# Homo sapiens GTPBP10 – GTP-binding protein 10 (entries 1 to 246 of 493)

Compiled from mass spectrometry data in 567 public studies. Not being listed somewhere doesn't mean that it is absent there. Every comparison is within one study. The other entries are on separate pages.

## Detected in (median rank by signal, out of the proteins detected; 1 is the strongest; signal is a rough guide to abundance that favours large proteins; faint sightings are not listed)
MEL202 R625G-DEG cells	rank 790 of 7900 (1 study)
HCT-15 cells	rank 720 of 5400 (1 study)
prostate tumor orthograft (Homo sapiens with Mus musculus)	rank 590 of 3000 (1 study)
oocytes	rank 490 of 1900 (1 study)
germinal vesicle oocytes	rank 960 of 6000 (1 study)
iPSC-derived astrocytes	rank 990 of 6000 (2 studies, 670 to 1300)
2-cell embryo	rank 1100 of 6100 (1 study)
MDA-MB-231-LM2 cells	rank 1100 of 5600 (1 study)
PEO1 cells	rank 1200 of 6300 (1 study)
NCI-H660 cells	rank 1500 of 9500 (1 study)
Hep3B2.1-7 cells	rank 1300 of 6600 (1 study)
K029A cells	rank 1300 of 6600 (1 study)
OV231 cells	rank 1400 of 7200 (1 study)
LNCaP cells	rank 1500 of 6300 (5 studies, 1200 to 2100)
A549 cells (Homo sapiens with Simian adenovirus Y25 with Severe acute respiratory syndrome coronavirus 2)	rank 1600 of 6400 (1 study)
OCI-Ly1 cells	rank 1800 of 7900 (1 study)
cultured breast cell line	rank 1700 of 6900 (1 study)
451Lu cells	rank 1300 of 4000 (1 study)
NCI-H929 cells	rank 2000 of 8500 (1 study)
blastocyst	rank 1600 of 5800 (1 study)
SU.86.86 cells	rank 2000 of 7900 (1 study)
TT cells	rank 2000 of 8100 (1 study)
SK-BR-3 cells	rank 1500 of 4400 (2 studies, 850 to 2200)
N/TERT-1 keratinocytes	rank 1900 of 6900 (1 study)
KYSE-270 cells	rank 2100 of 8300 (1 study)
THP-1 macrophages (Homo sapiens with Vaccinia virus)	rank 2000 of 7200 (1 study)
D283 Med cells	rank 2300 of 9600 (1 study)
Flp-In T-REx 293 cells	rank 2200 of 8300 (1 study)
HaCaT cells (Homo sapiens with Human alphaherpesvirus 1)	rank 1900 of 5800 (1 study)
A549 cells (Homo sapiens with Human adenovirus C serotype 5)	rank 1900 of 5600 (1 study)
T47D cells	rank 1900 of 5600 (3 studies, 950 to 4000)
LNCaP AI cells	rank 2100 of 6700 (1 study)
JJN-3 cells	rank 2400 of 8400 (1 study)
colorectal cancer organoids	rank 2100 of 6300 (2 studies, 1600 to 2700)
dermal microvascular endothelial cells	rank 2200 of 6700 (2 studies, 1600 to 2800)
SW480 cells	rank 2300 of 7400 (6 studies, 2300 to 3600)
OV81.2 cells	rank 2300 of 7200 (1 study)
MRC-5 cells	rank 2100 of 5900 (1 study)
LS180 cells	rank 2900 of 11000 (1 study)
AsPC-1 cells	rank 2000 of 5300 (2 studies, 1600 to 2400)
HL-60 cells	rank 2100 of 5500 (4 studies, 1700 to 2700)
MRC-5 cells (Homo sapiens with Simian adenovirus Y25 with Severe acute respiratory syndrome coronavirus 2)	rank 2100 of 5900 (1 study)
prostate cancer cells	rank 2400 of 7100 (3 studies, 620 to 2800)
RD cells (Homo sapiens with Enterovirus A71)	rank 1400 of 2600 (1 study)
renal proximal tubular epithelial cells (Homo sapiens with BK polyomavirus)	rank 2400 of 7500 (1 study)
GSC456 glioblastoma stem cells	rank 2400 of 7000 (1 study)
RH36 cells	rank 1800 of 4300 (1 study)
LM2 cells	rank 2500 of 7400 (1 study)
SW1463 cells	rank 2700 of 8600 (1 study)
urothelial cells	rank 2500 of 7500 (1 study)
VCaP cells	rank 2300 of 6300 (2 studies, 1700 to 2900)
renal proximal tubular epithelial cells	rank 2500 of 7500 (1 study)
kidney tubular epithelial cells	rank 2800 of 9200 (1 study)
urothelial cells (Homo sapiens with BK polyomavirus)	rank 2500 of 7500 (1 study)
HT-1080 cells	rank 2700 of 8500 (2 studies, 2200 to 3200)
A549 cells (Homo sapiens with Influenza A virus)	rank 2800 of 8600 (3 studies, 2500 to 4200)
BT-474 cells	rank 2600 of 7700 (2 studies, 1000 to 4300)
lymphoma cell lines	rank 2900 of 9100 (1 study)
SEM cells	rank 2800 of 8100 (1 study)
BE(2)-C cells	rank 2600 of 7400 (1 study)
KG-1 cells	rank 2400 of 6000 (1 study)
Caco-2 cells	rank 2300 of 5700 (4 studies, 1600 to 3100)
T2 cells	rank 2100 of 4700 (1 study)
PANC-1 cells	rank 2600 of 7200 (4 studies, 2300 to 3000)
cancer cell lines	rank 2600 of 6900 (2 studies, 2200 to 3000)
1321N1 cells	rank 3200 of 11000 (1 study)
22Rv1 cells	rank 2300 of 5600 (6 studies, 1800 to 3400)
TEX cells	rank 2500 of 6800 (1 study)
SNU-C5 cells (Homo sapiens with Escherichia coli)	rank 3000 of 9100 (1 study)
NCI-H1975 cells	rank 2800 of 7900 (1 study)
K562 cells	rank 2600 of 6900 (17 studies, middle half 2400 to 3000)
RC-K8 cells	rank 2800 of 7800 (1 study)
bladder cancer cell lines	rank 2200 of 4900 (1 study)
MIA PaCa-2 cells	rank 2500 of 6400 (6 studies, 1900 to 3600)
gastric cancer cell lines	rank 2700 of 7500 (1 study)
Huh7 cells (Homo sapiens with Severe acute respiratory syndrome coronavirus 2)	rank 2800 of 7600 (1 study)
low-grade serous ovarian carcinoma cell lines	rank 2300 of 5500 (1 study)
OE33 cells	rank 1900 of 3700 (1 study)
BT-549 cells	rank 2800 of 7500 (1 study)
BT-20 cells	rank 2500 of 6000 (2 studies, 2400 to 2500)
HEK293T cells (Homo sapiens with Severe acute respiratory syndrome coronavirus 2)	rank 2300 of 5200 (1 study)
OVCAR-3 cells	rank 3000 of 8700 (2 studies, 1600 to 4400)
U2OS cells	rank 2600 of 6400 (13 studies, middle half 2200 to 3000)
MCF10A cells	rank 2700 of 7200 (5 studies, 1000 to 3400)
pancreatic cancer cells	rank 2600 of 6300 (3 studies, 1300 to 3300)
nasal mucosa	rank 2000 of 4000 (1 study)
293T cells	rank 2800 of 7600 (1 study)
proximal tubular epithelial cells	rank 2600 of 6400 (1 study)
Calu-3 cells (Homo sapiens with Severe acute respiratory syndrome coronavirus 2)	rank 2800 of 7400 (3 studies, 2400 to 3500)
HFFF-TERT fibroblasts (Homo sapiens with human cytomegalovirus)	rank 2500 of 5800 (1 study)
MNT-1 cells	rank 2500 of 5800 (2 studies, 2000 to 2900)
H460 cells	rank 2600 of 6500 (1 study)
SNU-C5 cells	rank 2900 of 8000 (1 study)
MDA-MB-468 cells	rank 3000 of 8200 (2 studies, 1700 to 4300)
PLB-985 cells	rank 2500 of 5900 (1 study)
HepG2 cells	rank 2800 of 7200 (15 studies, middle half 2300 to 2900)
cultured cancer cells	rank 3000 of 8300 (1 study)
Caco-2 cells (Homo sapiens with Severe acute respiratory syndrome coronavirus 2)	rank 2400 of 5200 (3 studies, 2300 to 2400)
KM12 cells	rank 2400 of 5500 (2 studies, 1900 to 3000)
Calu-3 cells	rank 2800 of 7400 (2 studies, 2200 to 3500)
glioma stem cells	rank 2800 of 7000 (3 studies, 2200 to 3200)
WM239A cells	rank 2800 of 7200 (1 study)
293T cells (Homo sapiens with Severe acute respiratory syndrome coronavirus 2)	rank 2900 of 7600 (1 study)
HMy2.C1R cells	rank 2900 of 7700 (1 study)
SNU-423 cells	rank 2700 of 6600 (1 study)
H1299 cells	rank 2900 of 7500 (2 studies, 2800 to 3000)
embryonic stem cells	rank 2800 of 7200 (5 studies, 1800 to 3200)
HPAC cells	rank 2600 of 6100 (1 study)
HCT116 cells	rank 2600 of 6000 (25 studies, middle half 2200 to 2900)
H441 cells	rank 2900 of 7600 (3 studies, 1700 to 3000)
Ishikawa cells	rank 2800 of 6800 (1 study)
COR-L24 cells	rank 3100 of 8500 (1 study)
HCC1937 cells	rank 2200 of 4100 (1 study)
MCF-7 cells	rank 2900 of 7300 (14 studies, middle half 2600 to 3500)
synovial membrane	rank 2800 of 7000 (1 study)
T-REx-293 cells	rank 2900 of 7100 (2 studies, 2300 to 3400)
PSN1 cells	rank 3200 of 8900 (1 study)
ERα-CALUX cells	rank 2400 of 4700 (1 study)
MM6 cells	rank 2700 of 5900 (1 study)
SK-MEL-28 cells	rank 2900 of 7000 (2 studies, 2100 to 3700)
SK-N-BE(2) cells	rank 2800 of 6600 (2 studies, 2600 to 3100)
SW620 cells	rank 2900 of 6800 (3 studies, 2300 to 3000)
A549 cells	rank 2900 of 6900 (21 studies, middle half 2200 to 3300)
cardiac organoids	rank 2800 of 6600 (1 study)
LS1034 cells	rank 3100 of 7900 (1 study)
HEK293T cells	rank 2800 of 6300 (27 studies, middle half 2200 to 3200)
BLM cells	rank 3100 of 7700 (1 study)
T24 cells	rank 3100 of 7700 (2 studies, 2000 to 4300)
DLD-1 cells	rank 3400 of 8900 (3 studies, 2500 to 3400)
Panc 10.05 cells	rank 2700 of 5500 (1 study)
OMM2.5 cells	rank 2100 of 3400 (1 study)
ME-1 cells	rank 2700 of 5800 (1 study)
kidney tubules	rank 2500 of 5000 (1 study)
mammary xenograft tumor (Homo sapiens with Mus musculus)	rank 3300 of 8100 (1 study)
induced pluripotent stem cells	rank 3200 of 7700 (12 studies, middle half 2900 to 4000)
SK-N-BE(2) cells (Homo sapiens with Human alphaherpesvirus 3)	rank 2700 of 5600 (1 study)
THP-1 macrophages	rank 2900 of 6300 (2 studies, 2200 to 3600)
MFM223 and MDA-MB-231 cells	rank 3100 of 6900 (1 study)
THP-1 cells (Homo sapiens with Semliki Forest virus)	rank 2600 of 4900 (1 study)
A431 cells	rank 3300 of 8000 (2 studies)
RS4;11 cells	rank 2800 of 5800 (1 study)
HEK293 cells	rank 3100 of 7100 (29 studies, middle half 2600 to 3800)
RKO cells	rank 2800 of 5900 (7 studies, 1900 to 3900)
HaCaT cells	rank 3400 of 8400 (3 studies, 1900 to 4000)
EA.hy926 cells	rank 3300 of 7900 (2 studies)
SD-1 cells	rank 2800 of 5700 (1 study)
SK-MEL-147 cells	rank 3300 of 8000 (1 study)
A673 cells	rank 3000 of 6300 (1 study)
glioblastoma cells	rank 3200 of 7200 (3 studies, 2400 to 7100)
rectal cancer	rank 2400 of 4000 (1 study)
neural progenitor cells	rank 3300 of 7500 (2 studies, 2300 to 4200)
HFFF-TERT fibroblasts (Homo sapiens with Vaccinia virus)	rank 3200 of 6900 (2 studies, 2300 to 4000)
Jurkat cells	rank 3300 of 7500 (9 studies, middle half 3100 to 3800)
NB1 cells	rank 3500 of 8300 (2 studies, 2900 to 4100)
Huh7 cells (Homo sapiens with MERS coronavirus)	rank 3200 of 6900 (1 study)
OMM2.3 cells	rank 2200 of 3300 (1 study)
Ewing sarcoma xenograft tumors (Homo sapiens with Mus musculus)	rank 2900 of 5600 (1 study)
HFFF-TERT fibroblasts	rank 3200 of 6900 (2 studies, 2300 to 4000)
Huh7 cells	rank 3300 of 7500 (8 studies, middle half 3200 to 3900)
SH-SY5Y cells	rank 3500 of 8400 (9 studies, middle half 3400 to 3900)
PL-21 cells	rank 2900 of 5700 (1 study)
GP2d cells	rank 3000 of 6200 (1 study)
QH cells	rank 2300 of 3500 (1 study)
RD cells	rank 3400 of 7700 (2 studies, 2600 to 4200)
HT-29 cells	rank 3400 of 7500 (5 studies, 2200 to 3500)
NLF cells	rank 2300 of 3600 (1 study)
MDA-MB-231 cells	rank 3000 of 5900 (13 studies, middle half 2700 to 3200)
skin fibroblasts	rank 3300 of 7300 (2 studies, 3100 to 3600)
fibroblasts (Homo sapiens with Human betaherpesvirus 5)	rank 3200 of 6900 (1 study)
SKM-1 cells	rank 3000 of 6000 (1 study)
MCF7 and T47D cells	rank 3400 of 7400 (1 study)
SK-N-BE(2)-C cells	rank 2700 of 4700 (1 study)
white matter	rank 3300 of 6900 (1 study)
lung	rank 3700 of 8800 (1 study)
osteosarcoma cells	rank 3300 of 7100 (1 study)
UM-UC-3 cells	rank 2600 of 4100 (2 studies, 1900 to 3200)
HMC3 cells	rank 3600 of 8100 (2 studies, 3400 to 3700)
U-87 MG cells	rank 3500 of 7900 (2 studies, 3200 to 3900)
KMS-34 cells	rank 2700 of 4700 (1 study)
kidney tubulointerstitium	rank 3300 of 6800 (1 study)
patient-derived tumoroids	rank 3300 of 6600 (1 study)
EOL-1 cells	rank 3100 of 5900 (1 study)
CuFi-5 cells	rank 2400 of 3700 (1 study)
mesenchymal stem cells	rank 3300 of 6900 (2 studies, 2200 to 4500)
OCI-AML5 cells	rank 3100 of 5900 (1 study)
Huh7 cells (Homo sapiens with SARS coronavirus)	rank 3300 of 6500 (1 study)
tumor pericytes	rank 3100 of 5600 (1 study)
NCI-H1568 cells	rank 3500 of 7200 (1 study)
Mono-Mac-6 cells	rank 3200 of 6000 (1 study)
A-498 cells	rank 3500 of 7400 (1 study)
prostate cancer organoids	rank 3500 of 7100 (1 study)
A375 cells	rank 3200 of 6200 (10 studies, middle half 2900 to 3800)
U251 cells	rank 3400 of 6600 (2 studies, 3200 to 3500)
breast tumor	rank 3100 of 5700 (2 studies, 2500 to 3700)
SIG-M5 cells	rank 3200 of 5800 (1 study)
bone marrow mesenchymal stem cells	rank 3500 of 7100 (1 study)
RPMI-8226 cells	rank 3300 of 6200 (2 studies, 3200 to 3300)
MOLM-13 cells	rank 3600 of 7600 (2 studies, 3600 to 3700)
A2780 cells	rank 3600 of 7600 (2 studies, 3500 to 3800)
SW480 and SW620 cells	rank 2500 of 3700 (1 study)
KG-1a cells	rank 3200 of 6000 (1 study)
Ramos cells	rank 3400 of 6700 (2 studies, 2500 to 4400)
NALM-6 cells	rank 3800 of 8100 (1 study)
DU145 cells	rank 3300 of 6200 (2 studies, 3200 to 3400)
fibroblasts (Homo sapiens with Murine respirovirus)	rank 3600 of 7300 (1 study)
fibroblasts	rank 3600 of 7300 (3 studies, 3300 to 3600)
mammary epithelial and breast cancer cell lines	rank 2800 of 4300 (1 study)
MM.1S cells	rank 3200 of 5900 (7 studies, 2100 to 3600)
kidney endothelial cells	rank 3900 of 8500 (1 study)
NB4 cells	rank 3300 of 6000 (1 study)
CD4+ T cells	rank 3700 of 7700 (2 studies, 2700 to 4700)
SNU-387 cells	rank 3400 of 6300 (2 studies, 2300 to 4400)
brain endothelial cells	rank 3900 of 8500 (1 study)
mobilized peripheral blood CD34+ cells	rank 3900 of 8300 (1 study)
A549-ACE2 cells (Homo sapiens with Severe acute respiratory syndrome coronavirus 2)	rank 3200 of 5700 (3 studies, 2600 to 4000)
A1847 cells	rank 2800 of 4400 (1 study)
1BR3-hTERT cells	rank 3700 of 7400 (1 study)
keratinocytes	rank 2800 of 4200 (1 study)
MEG-01 cells	rank 3700 of 7300 (2 studies, 3500 to 3800)
KM12C cells	rank 3500 of 6800 (1 study)
MDA-MB-415 cells	rank 2700 of 4000 (1 study)
A549-ACE2 cells	rank 3200 of 5700 (3 studies, 2600 to 4000)
THP-1 cells	rank 3400 of 6000 (8 studies, middle half 2600 to 3600)
giant cell tumor of bone cells	rank 3600 of 7000 (1 study)
U937 cells	rank 3300 of 5800 (3 studies, 3100 to 3400)
T-ALL cells	rank 3800 of 7500 (1 study)
OCI-AML3 cells	rank 3400 of 6000 (1 study)
pluripotent stem cells	rank 3300 of 5600 (1 study)
lung endothelial cells	rank 4000 of 8500 (1 study)
NCI-H2030 cells	rank 3500 of 6500 (2 studies, 3400 to 3600)
A549-ACE2 cells (Homo sapiens with Severe acute respiratory syndrome-related coronavirus)	rank 3300 of 5700 (1 study)
Kasumi-1 cells	rank 3200 of 5200 (2 studies, 2700 to 3700)
H4 cells	rank 3100 of 5100 (1 study)
HFFF-TERT fibroblasts (Homo sapiens with Human betaherpesvirus 5)	rank 3700 of 7000 (2 studies, 3500 to 3900)
EBC-1 cells	rank 3700 of 7100 (1 study)
induced neurons	rank 3900 of 7600 (3 studies, 1600 to 6200)
umbilical vein endothelial cells	rank 3400 of 5900 (2 studies, 3100 to 3700)
leukemic stem/progenitor cells	rank 3900 of 7800 (1 study)
SUM159PT cells	rank 3300 of 5600 (5 studies, 1200 to 4100)
GAMG cells	rank 3700 of 7000 (2 studies, 3600 to 3800)
KCNR cells	rank 4200 of 8700 (1 study)
trophectoderm-like cells	rank 4100 of 8600 (1 study)
occipital artery	rank 2900 of 4200 (1 study)
PNT1A cells	rank 3300 of 5300 (1 study)
HUVEC	rank 3900 of 7500 (4 studies, 3200 to 4900)
iPSC-derived cardiomyocyte differentiation culture	rank 3000 of 4400 (1 study)